# Dengue virus 2 infection versus mock in Huh7.5 human hepatoma cells carrying an empty lentiviral vector [1-321 of 642]

Huh7.5 human hepatoma cells transduced with an empty lentiviral vector were infected with dengue virus serotype 2 (strain 16681) or mock-infected, and whole-cell lysates were collected two days later. Dengue virus is a flavivirus that translates its genome as a single polyprotein on the endoplasmic reticulum and remodels that membrane into replication organelles.

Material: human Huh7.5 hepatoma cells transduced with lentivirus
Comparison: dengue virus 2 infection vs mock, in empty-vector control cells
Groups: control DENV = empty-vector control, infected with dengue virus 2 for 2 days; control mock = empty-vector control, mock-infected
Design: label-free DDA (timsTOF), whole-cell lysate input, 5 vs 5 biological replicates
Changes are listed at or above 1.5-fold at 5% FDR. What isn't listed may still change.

Of 4858 proteins compared, 254 were higher and 388 lower in “control DENV” than in “control mock”.

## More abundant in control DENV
P29990 Genome polyprotein from Dengue virus type 2; 3900-fold, 5/5 agree
SELENOS [Q9BQE4]; 14-fold, 5/5 agree
DPYSL3 [Q14195]; 8.8-fold, 4/4 agree
DNAJB9 [Q9UBS3]; 5.9-fold, 5/5 agree
RRAS [P10301]; 5.8-fold, 5/5 agree
TGM2 [P21980]; 5.3-fold, 5/5 agree
AGXT [P21549]; 4.9-fold, 4/4 agree
LMCD1 [Q9NZU5]; 4.8-fold, 5/5 agree
RPL34 [P49207]; 4.2-fold, 5/5 agree
ICAM1 [P05362]; 4.1-fold, 5/5 agree
ARG2 [P78540]; 4.1-fold, 5/5 agree
CISD2 [Q8N5K1]; 3.8-fold, 5/5 agree
S100P [P25815]; 3.8-fold, 5/5 agree
SOD2 [P04179]; 3.8-fold, 5/5 agree
ANXA3 [P12429]; 3.6-fold, 5/5 agree
SEC61G [P60059]; 3.5-fold, 5/5 agree
ASNS [P08243]; 3.5-fold, 5/5 agree
SERINC1 [Q9NRX5]; 3.5-fold, 2/2 agree
IFT25 [Q9Y547]; 3.4-fold, 5/5 agree
CASP4 [P49662]; 3.3-fold, 5/5 agree
UBXN2B [Q14CS0]; 3-fold, 5/5 agree
RND3 [P61587]; 3-fold, 4/4 agree
TUBB3 [Q13509]; 3-fold, 5/5 agree
WARS1 [P23381]; 3-fold, 5/5 agree
CTH [P32929]; 3-fold, 5/5 agree
RPL31 [P62899]; 3-fold, 5/5 agree
SLC7A1 [P30825]; 2.9-fold, 5/5 agree
RCN1 [Q15293]; 2.9-fold, 5/5 agree
TP53I3 [Q53FA7]; 2.8-fold, 5/5 agree
MAP1LC3B2/MAP1LC3B [A6NCE7]; 2.8-fold, 5/5 agree
SLC1A4 [P43007]; 2.7-fold, 5/5 agree
RAB27A [P51159]; 2.7-fold, 5/5 agree
TRIM2 [Q9C040]; 2.6-fold, 5/5 agree
ARFGAP3 [Q9NP61]; 2.6-fold, 5/5 agree
SLC38A2 [Q96QD8]; 2.6-fold, 5/5 agree
ACOX3 [O15254]; 2.6-fold, 5/5 agree
ASS1 [P00966]; 2.6-fold, 5/5 agree
PTMA [P06454]; 2.6-fold, 3/3 agree
APOL2 [Q9BQE5]; 2.6-fold, 5/5 agree
SQOR [Q9Y6N5]; 2.6-fold, 5/5 agree
HK2 [P52789]; 2.6-fold, 5/5 agree
ANXA2/ANXA2P2 [P07355]; 2.6-fold, 5/5 agree
CSRP1 [P21291]; 2.5-fold, 5/5 agree
SRXN1 [Q9BYN0]; 2.5-fold, 5/5 agree
PDXK [O00764]; 2.5-fold, 5/5 agree
CLTA [P09496]; 2.5-fold, 5/5 agree
PTP4A1 [Q93096]; 2.5-fold, 5/5 agree
SPPL2A [Q8TCT8]; 2.5-fold, 2/2 agree
DTX3L [Q8TDB6]; 2.4-fold, 4/4 agree
GMPPB [Q9Y5P6]; 2.4-fold, 5/5 agree
PFDN2 [Q9UHV9]; 2.4-fold, 5/5 agree
ARHGEF2 [Q92974]; 2.4-fold, 5/5 agree
SEC63 [Q9UGP8]; 2.4-fold, 5/5 agree
RPS25 [P62851]; 2.4-fold, 5/5 agree
YARS1 [P54577]; 2.4-fold, 5/5 agree
GDA [Q9Y2T3]; 2.4-fold, 5/5 agree
PFN1 [P07737]; 2.4-fold, 5/5 agree
ZNF622 [Q969S3]; 2.4-fold, 5/5 agree
PNPLA8 [Q9NP80]; 2.3-fold, 3/3 agree
FAM177A1 [Q8N128]; 2.3-fold, 5/5 agree
SEC61B [P60468]; 2.3-fold, 5/5 agree
GPX4 [P36969]; 2.3-fold, 4/4 agree
USP14 [P54578]; 2.3-fold, 5/5 agree
MYADM [Q96S97]; 2.3-fold, 5/5 agree
UFM1 [P61960]; 2.3-fold, 5/5 agree
ARMCX3 [Q9UH62]; 2.3-fold, 5/5 agree
SLC3A2 [P08195]; 2.3-fold, 5/5 agree
GNG12 [Q9UBI6]; 2.2-fold, 2/2 agree
PEF1 [Q9UBV8]; 2.2-fold, 5/5 agree
GFPT1 [Q06210]; 2.2-fold, 5/5 agree
CUTA [O60888]; 2.2-fold, 5/5 agree
WDR1 [O75083]; 2.2-fold, 5/5 agree
TAX1BP3 [O14907]; 2.2-fold, 5/5 agree
GOLPH3L [Q9H4A5]; 2.2-fold, 5/5 agree
FARSB [Q9NSD9]; 2.2-fold, 5/5 agree
ACSL1 [P33121]; 2.2-fold, 5/5 agree
GCLC [P48506]; 2.2-fold, 5/5 agree
UGP2 [Q16851]; 2.2-fold, 5/5 agree
NAMPT [P43490]; 2.2-fold, 5/5 agree
NAGK [Q9UJ70]; 2.1-fold, 5/5 agree
GSS [P48637]; 2.1-fold, 5/5 agree
SERPINB6 [P35237]; 2.1-fold, 5/5 agree
ERN1 [O75460]; 2.1-fold, 5/5 agree
IBTK [Q9P2D0]; 2.1-fold, 5/5 agree
LZTFL1 [Q9NQ48]; 2.1-fold, 5/5 agree
CPT1A [P50416]; 2.1-fold, 5/5 agree
HSPA1A/HSPA1B [P0DMV8]; 2.1-fold, 5/5 agree
SELENBP1 [Q13228]; 2.1-fold, 5/5 agree
SRPRB [Q9Y5M8]; 2.1-fold, 5/5 agree
SERPINB1 [P30740]; 2.1-fold, 5/5 agree
BSDC1 [Q9NW68]; 2.1-fold, 5/5 agree
TMEM263 [Q8WUH6]; 2.1-fold, 5/5 agree
NFXL1 [Q6ZNB6]; 2.1-fold, 5/5 agree
CDV3 [Q9UKY7]; 2.1-fold, 5/5 agree
CALM3/CALM2/CALM1 [P0DP25]; 2.1-fold, 5/5 agree
H0YC42 Tumor protein D52; 2.1-fold, 5/5 agree
TUBB2B [Q9BVA1]; 2.1-fold, 5/5 agree
UGDH [O60701]; 2-fold, 5/5 agree
H2AC18/H2AC20 [Q6FI13]; 2-fold, 5/5 agree
PRDX5 [P30044]; 2-fold, 5/5 agree
WIPI1 [Q5MNZ9]; 2-fold, 4/4 agree
HSPA5 [P11021]; 2-fold, 5/5 agree
GSTP1 [P09211]; 2-fold, 5/5 agree
WDR77 [Q9BQA1]; 2-fold, 5/5 agree
UBE2N [P61088]; 2-fold, 5/5 agree
KRT18 [P05783]; 2-fold, 5/5 agree
CAPN1 [P07384]; 2-fold, 5/5 agree
KRT8 [P05787]; 1.9-fold, 5/5 agree
FABP1 [P07148]; 1.9-fold, 4/5 agree
BDH2 [Q9BUT1]; 1.9-fold, 5/5 agree
SH3BGRL3 [Q9H299]; 1.9-fold, 5/5 agree
EIF5 [P55010]; 1.9-fold, 5/5 agree
DSTN [P60981]; 1.9-fold, 5/5 agree
PSME1 [Q06323]; 1.9-fold, 5/5 agree
TFG [Q92734]; 1.9-fold, 5/5 agree
PARVA [Q9NVD7]; 1.9-fold, 5/5 agree
RAB1A [P62820]; 1.9-fold, 5/5 agree
APOE [P02649]; 1.9-fold, 5/5 agree
MAP4 [P27816]; 1.9-fold, 5/5 agree
PSMB1 [P20618]; 1.9-fold, 5/5 agree
PGM3 [O95394]; 1.9-fold, 5/5 agree
RPS6 [P62753]; 1.9-fold, 5/5 agree
PTPA [Q15257]; 1.9-fold, 5/5 agree
DUSP3 [P51452]; 1.9-fold, 5/5 agree
IRGQ [Q8WZA9]; 1.9-fold, 5/5 agree
SMAP1 [Q8IYB5]; 1.9-fold, 5/5 agree
SUB1 [P53999]; 1.9-fold, 5/5 agree
TRMT11 [Q7Z4G4]; 1.9-fold, 5/5 agree
GOT1 [P17174]; 1.9-fold, 5/5 agree
GNPDA1 [P46926]; 1.9-fold, 5/5 agree
EHD4 [Q9H223]; 1.9-fold, 5/5 agree
SEC23B [Q15437]; 1.9-fold, 5/5 agree

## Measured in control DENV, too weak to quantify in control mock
RNASEH2A [O75792]; 4/5 replicates
TPD52 [P55327]; 4/5 replicates
HERPUD1 [Q15011]; 5/5 replicates
ZNRD2 [O60232]; 4/5 replicates
NFAT5 [O94916]; 5/5 replicates
DMAC2L [Q99766]; 4/5 replicates
FLNC [Q14315]; 4/5 replicates
BRMS1 [Q9HCU9]; 4/5 replicates
GDF15 [Q99988]; 5/5 replicates
IL18 [Q14116]; 4/5 replicates
MINDY3 [Q9H8M7]; 5/5 replicates
JUN [P05412]; 5/5 replicates
NNMT [P40261]; 4/5 replicates
HID1 [Q8IV36]; 4/5 replicates
PUS10 [Q3MIT2]; 5/5 replicates
ISG20 [Q96AZ6]; 4/5 replicates
RNF113A [O15541]; 4/5 replicates
IFRD2 [Q12894]; 4/5 replicates
ARL5B [Q96KC2]; 4/5 replicates
TSPYL2 [Q9H2G4]; 4/5 replicates

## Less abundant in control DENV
AMFR [Q9UKV5]; 75-fold, 2/2 agree
COL2A1 [P02458]; 34-fold, 2/2 agree
COL18A1 [P39060]; 17-fold, 5/5 agree
LRP2 [P98164]; 11-fold, 5/5 agree
ATP6AP2 [O75787]; 11-fold, 5/5 agree
MKI67 [P46013]; 11-fold, 5/5 agree
SPAG5 [Q96R06]; 9.8-fold, 5/5 agree
MOGS [Q13724]; 8.2-fold, 5/5 agree
KMT2D [O14686]; 7.5-fold, 3/3 agree
LAMA5 [O15230]; 7.3-fold, 2/2 agree
TYMS [P04818]; 7.1-fold, 5/5 agree
NUCB1 [Q02818]; 6.9-fold, 5/5 agree
PDE3B [Q13370]; 6.8-fold, 2/2 agree
SKP2 [Q13309]; 6.7-fold, 2/2 agree
IQGAP3 [Q86VI3]; 6.5-fold, 4/4 agree
FGFR4 [P22455]; 6.5-fold, 4/4 agree
APLP2 [Q06481]; 6.4-fold, 4/4 agree
RRM2 [P31350]; 6.4-fold, 4/4 agree
MET [P08581]; 6.2-fold, 5/5 agree
CHID1 [Q9BWS9]; 6.1-fold, 5/5 agree
KCTD3 [Q9Y597]; 6-fold, 2/2 agree
PRC1 [O43663]; 5.8-fold, 5/5 agree
SLC1A3 [P43003]; 5.7-fold, 4/4 agree
SUN2 [Q9UH99]; 5.5-fold, 2/2 agree
FADS1 [O60427]; 4.9-fold, 5/5 agree
KIF23 [Q02241]; 4.8-fold, 5/5 agree
RXRA [P19793]; 4.7-fold, 4/4 agree
NID1 [P14543]; 4.7-fold, 2/2 agree
CASP2 [P42575]; 4.6-fold, 2/2 agree
HMGCR [P04035]; 4.6-fold, 3/3 agree
GOLM1 [Q8NBJ4]; 4.6-fold, 5/5 agree
ABCA1 [O95477]; 4.6-fold, 5/5 agree
IGSF3 [O75054]; 4.5-fold, 2/2 agree
GPC3 [P51654]; 4.5-fold, 5/5 agree
TTK [P33981]; 4.5-fold, 4/4 agree
CLU [P10909]; 4.5-fold, 5/5 agree
MGAT5 [Q09328]; 4.4-fold, 2/2 agree
UTP14A [Q9BVJ6]; 4.3-fold, 5/5 agree
FADS2 [O95864]; 4.3-fold, 5/5 agree
OSTC [Q9NRP0]; 4.2-fold, 3/3 agree
AGT [P01019]; 4.2-fold, 5/5 agree
TPX2 [Q9ULW0]; 4.2-fold, 5/5 agree
POLE2 [P56282]; 4.2-fold, 2/2 agree
CST3 [P01034]; 4.1-fold, 5/5 agree
SCD [O00767]; 4.1-fold, 4/4 agree
MGAT4A [Q9UM21]; 4-fold, 5/5 agree
ETNK1 [Q9HBU6]; 4-fold, 4/4 agree
DHFR [P00374]; 4-fold, 5/5 agree
PLOD1 [Q02809]; 4-fold, 5/5 agree
BLM [P54132]; 4-fold, 5/5 agree
CHST13 [Q8NET6]; 3.9-fold, 3/3 agree
PLK1 [P53350]; 3.9-fold, 3/3 agree
DDX41 [Q9UJV9]; 3.8-fold, 5/5 agree
TOR1B [O14657]; 3.8-fold, 5/5 agree
GNL3L [Q9NVN8]; 3.8-fold, 5/5 agree
MMP15 [P51511]; 3.8-fold, 5/5 agree
COX6B1 [P14854]; 3.8-fold, 5/5 agree
IQSEC1 [Q6DN90]; 3.7-fold, 3/3 agree
PECAM1 [P16284]; 3.7-fold, 4/4 agree
ATG9A [Q7Z3C6]; 3.7-fold, 2/2 agree
CD81 [P60033]; 3.6-fold, 3/3 agree
LGR4 [Q9BXB1]; 3.6-fold, 2/2 agree
ARID4B [Q4LE39]; 3.6-fold, 4/4 agree
MAP3K7 [O43318]; 3.6-fold, 4/4 agree
UNG [P13051]; 3.6-fold, 5/5 agree
TTC17 [Q96AE7]; 3.5-fold, 5/5 agree
MED27 [Q6P2C8]; 3.5-fold, 4/4 agree
GOLIM4 [O00461]; 3.5-fold, 5/5 agree
LIPC [P11150]; 3.5-fold, 3/3 agree
HELLS [Q9NRZ9]; 3.4-fold, 5/5 agree
SERPINF1 [P36955]; 3.4-fold, 5/5 agree
SCPEP1 [Q9HB40]; 3.4-fold, 5/5 agree
YEATS2 [Q9ULM3]; 3.4-fold, 3/3 agree
LMF2 [Q9BU23]; 3.4-fold, 5/5 agree
POLRMT [O00411]; 3.4-fold, 5/5 agree
APP [P05067]; 3.3-fold, 5/5 agree
POLA2 [Q14181]; 3.3-fold, 4/4 agree
DHX37 [Q8IY37]; 3.3-fold, 5/5 agree
NAT14 [Q8WUY8]; 3.3-fold, 2/2 agree
KIFC1 [Q9BW19]; 3.3-fold, 4/4 agree
COL14A1 [Q05707]; 3.3-fold, 5/5 agree
ATF7IP [Q6VMQ6]; 3.3-fold, 4/4 agree
SLC38A10 [Q9HBR0]; 3.2-fold, 4/4 agree
ASGR1 [P07306]; 3.2-fold, 5/5 agree
UGT8 [Q16880]; 3.2-fold, 5/5 agree
PEG10 [Q86TG7]; 3.2-fold, 5/5 agree
TMEM237 [Q96Q45]; 3.2-fold, 3/3 agree
WDHD1 [O75717]; 3.2-fold, 4/4 agree
HNF4A [P41235]; 3.2-fold, 5/5 agree
POLE [Q07864]; 3.2-fold, 2/2 agree
HNF1B [P35680]; 3.2-fold, 3/3 agree
CDC45 [O75419]; 3.1-fold, 3/3 agree
WIZ [O95785]; 3.1-fold, 5/5 agree
ANKLE2 [Q86XL3]; 3.1-fold, 5/5 agree
GLCE [O94923]; 3.1-fold, 2/2 agree
NR2F2 [P24468]; 3-fold, 2/2 agree
PRIM1 [P49642]; 3-fold, 4/4 agree
SORT1 [Q99523]; 3-fold, 4/4 agree
TPST1 [O60507]; 3-fold, 5/5 agree
NCOR1 [O75376]; 3-fold, 5/5 agree
HIP1R [O75146]; 2.9-fold, 5/5 agree
SETD2 [Q9BYW2]; 2.9-fold, 2/2 agree
STARD7 [Q9NQZ5]; 2.9-fold, 4/4 agree
PTGFRN [Q9P2B2]; 2.9-fold, 3/3 agree
USP22 [Q9UPT9]; 2.9-fold, 3/3 agree
STX6 [O43752]; 2.9-fold, 3/3 agree
TMEM138 [Q9NPI0]; 2.9-fold, 3/3 agree
WDR3 [Q9UNX4]; 2.9-fold, 5/5 agree
NR2F6 [P10588]; 2.9-fold, 5/5 agree
ZNF217 [O75362]; 2.9-fold, 3/3 agree
TRABD [Q9H4I3]; 2.8-fold, 5/5 agree
LRP1 [Q07954]; 2.8-fold, 5/5 agree
SELENOO [Q9BVL4]; 2.8-fold, 4/4 agree
UTP18 [Q9Y5J1]; 2.8-fold, 5/5 agree
PAH [P00439]; 2.8-fold, 5/5 agree
ZMYM2 [Q9UBW7]; 2.8-fold, 5/5 agree
RREB1 [Q92766]; 2.8-fold, 3/3 agree
POMK [Q9H5K3]; 2.8-fold, 5/5 agree
TRIM24 [O15164]; 2.8-fold, 3/3 agree
RMDN3 [Q96TC7]; 2.7-fold, 5/5 agree
SDF4 [Q9BRK5]; 2.7-fold, 5/5 agree
HLTF [Q14527]; 2.7-fold, 4/4 agree
PIAS1 [O75925]; 2.7-fold, 4/4 agree
DNAJC16 [Q9Y2G8]; 2.7-fold, 5/5 agree
BAIAP2 [Q9UQB8]; 2.7-fold, 5/5 agree
UTP15 [Q8TED0]; 2.7-fold, 4/4 agree
CHD8 [Q9HCK8]; 2.7-fold, 5/5 agree
MED8 [Q96G25]; 2.7-fold, 5/5 agree
NAT8 [Q9UHE5]; 2.7-fold, 5/5 agree
ECD [O95905]; 2.7-fold, 2/2 agree
POFUT2 [Q9Y2G5]; 2.6-fold, 5/5 agree
MANEA [Q5SRI9]; 2.6-fold, 3/3 agree
LONP2 [Q86WA8]; 2.6-fold, 5/5 agree

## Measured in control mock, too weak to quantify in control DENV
PIK3R2 [O00459]; 4/5 replicates
FAM8A1 [Q9UBU6]; 5/5 replicates
MGRN1 [O60291]; 4/5 replicates
CENPF [P49454]; 5/5 replicates
GNPTAB [Q3T906]; 5/5 replicates
MYEF2 [Q9P2K5]; 5/5 replicates
DHX34 [Q14147]; 4/5 replicates
MFGE8 [Q08431]; 4/5 replicates
SDC1 [P18827]; 5/5 replicates
ESS2 [Q96DF8]; 5/5 replicates
MID1IP1 [Q9NPA3]; 4/5 replicates
CD302 [Q8IX05]; 5/5 replicates
UBAC2 [Q8NBM4]; 5/5 replicates
B2M [P61769]; 5/5 replicates
NOL4L [Q96MY1]; 5/5 replicates
RALGAPA1 [Q6GYQ0]; 5/5 replicates
TMEM259 [Q4ZIN3]; 5/5 replicates
ACD [Q96AP0]; 4/5 replicates
MRPL57 [Q9BQC6]; 4/5 replicates
PCDHB3 [Q9Y5E6]; 5/5 replicates
CHD7 [Q9P2D1]; 4/5 replicates
EPC2 [Q52LR7]; 5/5 replicates
USP3 [Q9Y6I4]; 5/5 replicates
DCTN6 [O00399]; 5/5 replicates
MEP1A [Q16819]; 5/5 replicates
FRRS1 [Q6ZNA5]; 5/5 replicates
TMBIM6 [P55061]; 5/5 replicates
CHAF1A [Q13111]; 5/5 replicates
YIPF4 [Q9BSR8]; 4/5 replicates
GREB1 [Q4ZG55]; 5/5 replicates
SDC4 [P31431]; 4/5 replicates
CTSV [O60911]; 5/5 replicates
AGRN [O00468]; 5/5 replicates
KANSL3 [Q9P2N6]; 4/5 replicates
MIER1 [Q8N108]; 5/5 replicates
PEX1 [O43933]; 4/5 replicates

The dengue virus genome polyprotein dominates the increases, as expected in infected cells. Many of the other rises are classic markers of ER stress and the integrated stress response: SELENOS, DNAJB9 and HERPUD1 (ER-associated degradation and chaperoning), and ASNS, CTH, WARS1 and SLC7A1 (amino acid supply), with JUN and GDF15 detected only in infected cells. Proliferation proteins such as MKI67, TYMS, RRM2 and SKP2 fall.